# Fecal metabolites of germ-free Swiss Webster mice

Feces were collected from male Swiss Webster mice kept germ-free in sterile isolators on standard chow. The extracts were analyzed by reversed-phase LC-MS in negative ion mode, and molecules were named by matching retention time and mass to a library of authentic standards. Without gut microbes, fecal contents largely reflect diet and host secretions.

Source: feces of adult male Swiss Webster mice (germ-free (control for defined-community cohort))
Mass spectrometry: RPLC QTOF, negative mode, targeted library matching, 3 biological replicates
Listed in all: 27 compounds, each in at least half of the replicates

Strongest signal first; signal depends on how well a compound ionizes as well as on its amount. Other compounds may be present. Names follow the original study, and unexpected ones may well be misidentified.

| name | detected in |
| --- | --- |
| Linoleic acid | 3/3 |
| Gluconic acid | 3/3 |
| Leucine or Norleucine | 3/3 |
| Arabinose | 3/3 |
| Galactitol or Mannitol | 3/3 |
| Phenylalanine | 3/3 |
| Lactic acid | 3/3 |
| Norvaline | 3/3 |
| Allo-isoleucine or Isoleucine | 3/3 |
| Lactose | 3/3 |
| Alanine or Sarcosine | 3/3 |
| Allothreonine or Homoserine | 3/3 |
| Aspartic acid | 3/3 |
| Glucuronic acid | 3/3 |
| Glutamine | 3/3 |
| Guanosine | 3/3 |
| 4-Aminobutyric acid | 3/3 |
| Pyroglutamic acid | 3/3 |
| Galactaric acid or Saccharic acid | 3/3 |
| Serine | 3/3 |
| Taurine | 3/3 |
| Methionine | 3/3 |
| Glyceric acid | 3/3 |
| Isethionic acid | 3/3 |
| N-Acetylalanine | 3/3 |
| Ferulic acid | 3/3 |
| Syringic acid | 2/3 |

Free fatty acids, amino acids and diet-derived sugars, sugar acids and sugar alcohols such as arabinose, gluconic acid and mannitol or galactitol make up most of the detected molecules.